== LOC100732718 Cytochrome b-c1 complex subunit 6 in Cavia porcellus ==

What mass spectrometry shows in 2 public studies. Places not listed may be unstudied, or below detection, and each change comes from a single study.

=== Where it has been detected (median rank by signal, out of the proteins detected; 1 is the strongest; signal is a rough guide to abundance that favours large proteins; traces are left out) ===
  retina	no. 1900 of 6600 (1 study)
  sclera	no. 2200 of 6100 (1 study)
  choroid	no. 2600 of 6700 (1 study)

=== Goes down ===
  aortic constriction plus isoproterenol heart failure vs sham control — left ventricle free wall of guinea pig hearts — 1.5× (n=4)